# Proteome of control-siRNA mouse embryonic cortical neurons after 3 days in culture (1 to 288 of 5480)

Cortical neurons were isolated from embryonic day 15.5 mouse brains, nucleofected with a non-targeting control siRNA together with a GFP plasmid, and grown for 3 days in glia-conditioned medium. Live GFP-positive cells were then sorted by flow cytometry and analysed whole. These cells serve as the reference for knockdowns of Sec23a and Sec23b, two paralogous subunits of the COPII coat that carries cargo from the endoplasmic reticulum to the Golgi.

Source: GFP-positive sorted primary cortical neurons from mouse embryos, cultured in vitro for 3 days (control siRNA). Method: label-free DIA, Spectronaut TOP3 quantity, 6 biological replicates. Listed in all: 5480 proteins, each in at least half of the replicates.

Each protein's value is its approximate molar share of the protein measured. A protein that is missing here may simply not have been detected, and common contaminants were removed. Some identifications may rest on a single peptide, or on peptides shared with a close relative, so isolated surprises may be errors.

H4c1: 32000 ppm; H1-4: 18000 ppm; H1-5: 8900 ppm; Gapdh: 8100 ppm; Stmn4: 7800 ppm; Hnrnpa2b1: 7800 ppm; Stmn1: 7500 ppm; Ppia: 6900 ppm; Cfl1: 6300 ppm; Hnrnpk: 5900 ppm; Hspa8: 5700 ppm; Eef1a1: 5700 ppm; Lmnb1: 5400 ppm; Ptms: 5400 ppm; Ptma: 5300 ppm; Atp5f1b: 5200 ppm; Tubb5: 5000 ppm; Tmsb10: 5000 ppm; Psmc5: 4900 ppm; Ran: 4800 ppm; Atp5f1a: 4600 ppm; Dpysl2: 4500 ppm; H1-2: 4200 ppm; Hnrnpc: 4200 ppm; H1-1: 4100 ppm; Hnrnpa3: 3700 ppm; Basp1: 3700 ppm; Hspe1: 3700 ppm; Hsp90ab1: 3700 ppm; Hnrnpa1: 3700 ppm.
Tubb2b: 3600 ppm; Vim: 3600 ppm; Dpysl3: 3600 ppm; Ywhaz: 3600 ppm; Srsf1: 3600 ppm; Dpysl5: 3500 ppm; Eef2: 3500 ppm; Prdx2: 3400 ppm; Ywhae: 3300 ppm; Eno1: 3300 ppm; Hnrnpu: 3300 ppm; Fus: 3100 ppm; Npm1: 3000 ppm; Srsf2: 2900 ppm; Uchl1: 2700 ppm; Hnrnpm: 2600 ppm; Ckb: 2600 ppm; Tkt: 2500 ppm; Crocc: 2400 ppm; Sfpq: 2400 ppm; Marcks: 2400 ppm; Ybx1: 2400 ppm; Rps14: 2300 ppm; Rplp2: 2300 ppm; Matr3: 2200 ppm; Nup85: 2200 ppm; Hnrnpl: 2100 ppm; Sod1: 2100 ppm; Rps25: 2100 ppm; Ywhag: 2100 ppm.
Rps16: 2100 ppm; Rps18: 2000 ppm; Hnrnpab: 2000 ppm; Hnrnpd: 2000 ppm; Mdh2: 1900 ppm; Map2: 1900 ppm; Calm1: 1900 ppm; Ncl: 1900 ppm; Set: 1900 ppm; Tubb3: 1900 ppm; Ewsr1: 1800 ppm; Hspa9: 1800 ppm; Pkm: 1800 ppm; Crmp1: 1800 ppm; Hspd1: 1800 ppm; Rps4x: 1700 ppm; Pebp1: 1700 ppm; Mdh1: 1700 ppm; Fabp3: 1700 ppm; Marcksl1: 1700 ppm; Map1b: 1700 ppm; Ranbp1: 1700 ppm; Hsp90b1: 1700 ppm; Hspa5: 1600 ppm; Hsp90aa1: 1500 ppm; Rps3: 1500 ppm; Prdx1: 1500 ppm; Prdm16: 1500 ppm; Nono: 1500 ppm; Vcp: 1500 ppm.
Trim28: 1500 ppm; P4hb: 1400 ppm; Dbn1: 1400 ppm; Tpi1: 1400 ppm; Calr: 1400 ppm; Pdia3: 1400 ppm; Rtn4: 1400 ppm; Fabp7: 1400 ppm; Hdgf: 1400 ppm; H2az1/H2az2: 1400 ppm; Pabpc1: 1400 ppm; Serbp1: 1400 ppm; Rps3a: 1400 ppm; Spta1: 1300 ppm; Khdrbs1: 1300 ppm; Hmgb3: 1300 ppm; Fubp1: 1300 ppm; Rcc2: 1300 ppm; Psip1: 1300 ppm; Ppib: 1300 ppm; Khsrp: 1300 ppm; Map4: 1300 ppm; Tmpo: 1300 ppm; Sarnp: 1300 ppm; Eef1d: 1300 ppm; Arhgdia: 1300 ppm; H1-0: 1300 ppm; Atp5pd: 1300 ppm; Idh1: 1200 ppm; Aco2: 1200 ppm.
Srsf3: 1200 ppm; Hmgb2: 1200 ppm; Cs: 1200 ppm; Hmgb1: 1200 ppm; Txn: 1200 ppm; Eif4a1: 1200 ppm; Rps15a: 1200 ppm; Prdx6: 1200 ppm; Pa2g4: 1200 ppm; Rpl17: 1200 ppm; Rps19: 1200 ppm; Syncrip: 1200 ppm; Slc25a5: 1100 ppm; Fscn1: 1100 ppm; Actbl2: 1100 ppm; Macroh2a1: 1100 ppm; Fabp5: 1100 ppm; Rps12: 1100 ppm; Elavl1: 1100 ppm; Rbm3: 1100 ppm; Rpsa: 1100 ppm; Eef1g: 1100 ppm; Pdia6: 1100 ppm; Rpl27: 1100 ppm; Tet3: 1100 ppm; Actg1: 1100 ppm; Rps11: 1000 ppm; Mtco2: 1000 ppm; Psme1: 1000 ppm; Rack1: 1000 ppm.
Psma4: 1000 ppm; Cct8: 1000 ppm; Slc25a4: 1000 ppm; Dbi: 1000 ppm; Hint1: 1000 ppm; Ank3: 1000 ppm; Dcx: 990 ppm; Scrn1: 990 ppm; Nme2: 980 ppm; Cox4i1: 980 ppm; Hnrnpf: 970 ppm; Acat2: 960 ppm; Hmgcs1: 960 ppm; Psma1: 960 ppm; Pcbp1: 960 ppm; Mif: 950 ppm; Ube2i: 950 ppm; Uba1: 950 ppm; Eef1b: 950 ppm; Ywhaq: 950 ppm; Psmb6: 950 ppm; Cycs: 950 ppm; Tardbp: 940 ppm; G3bp1: 940 ppm; Rpl23: 920 ppm; Rpl8: 910 ppm; Ywhab: 910 ppm; Evl: 900 ppm; Eif4h: 900 ppm; Taldo1: 900 ppm.
Cct5: 900 ppm; Pcbp2: 900 ppm; Rexo2: 900 ppm; Park7: 890 ppm; Rpl7a: 890 ppm; Rps13: 880 ppm; Erh: 880 ppm; Dpf2: 880 ppm; Gdi1: 880 ppm; Rpl19: 870 ppm; Septin7: 870 ppm; Stag1: 870 ppm; Rpl6: 870 ppm; Atp5po: 860 ppm; Calu: 860 ppm; Cox5b: 850 ppm; Rpl3: 850 ppm; Cct4: 850 ppm; Rpl12: 850 ppm; Cbx3: 840 ppm; Gng7: 840 ppm; Cox6c: 830 ppm; Prkcsh: 830 ppm; Caprin1: 830 ppm; Rpl22: 810 ppm; Atp5if1: 810 ppm; Prpf19: 810 ppm; Rpl11: 810 ppm; Pgk1: 810 ppm; Got2: 810 ppm.
Top1: 810 ppm; Rps2: 800 ppm; Psma7: 800 ppm; Snrpa1: 800 ppm; Cct3: 800 ppm; Rbm14: 800 ppm; Rplp0: 790 ppm; Ddah1: 790 ppm; Slc25a3: 790 ppm; Bclaf1: 780 ppm; Smc3: 780 ppm; Ptges3: 780 ppm; Phgdh: 770 ppm; Rps6: 770 ppm; Hnrnpdl: 770 ppm; Thrap3: 760 ppm; Rpl7: 760 ppm; Aldoc: 760 ppm; Psma3: 760 ppm; Rpl23a: 760 ppm; Tbcb: 760 ppm; Nme1: 750 ppm; Gars1: 750 ppm; Ddx17: 750 ppm; Gart: 750 ppm; Rps8: 740 ppm; Pabpn1: 740 ppm; Rpl14: 740 ppm; Tcp1: 740 ppm; Aldoa: 740 ppm.
Btf3l4: 740 ppm; Vdac1: 740 ppm; Srsf7: 740 ppm; Rps9: 740 ppm; Nsfl1c: 740 ppm; Ahctf1: 740 ppm; Nudc: 740 ppm; Vat1: 730 ppm; Tpt1: 730 ppm; Mapk1: 730 ppm; Sugt1: 730 ppm; Rpl13a: 730 ppm; Mrpl45: 730 ppm; Apex1: 730 ppm; Rpl4: 720 ppm; Mapk3: 720 ppm; Flnb: 720 ppm; Fkbp4: 720 ppm; Jpt1: 720 ppm; Dhx9: 710 ppm; Hnrnpa0: 710 ppm; Stip1: 710 ppm; Cct2: 710 ppm; Ldha: 700 ppm; Myef2: 700 ppm; Snrpa: 700 ppm; Hspa4: 700 ppm; Gdi2: 700 ppm; Mapt: 700 ppm; Ddx5: 700 ppm.
Rps28: 690 ppm; Tubb4b: 690 ppm; Pdhb: 690 ppm; Snrpd2: 690 ppm; Casp3: 680 ppm; Sh3bgrl: 680 ppm; Tpm4: 680 ppm; Dctn2: 680 ppm; Dstn: 680 ppm; Fkbp3: 670 ppm; Fkbp1a: 670 ppm; Canx: 660 ppm; Nasp: 660 ppm; Tubb2a: 660 ppm; Brsk1: 660 ppm; Cct6a: 660 ppm; Yars1: 660 ppm; Pafah1b3: 660 ppm.

Besides core histones and linker histone H1 variants, the most abundant proteins include markers of young, growing neurons: stathmins, the CRMP family (Dpysl2, Dpysl3, Dpysl5), Basp1, Uchl1 and the neuronal tubulin Tubb2b. Vimentin is also prominent, as expected in early cortical cultures that still contain immature or non-neuronal cells. The six replicates come from only three independent neuron isolations.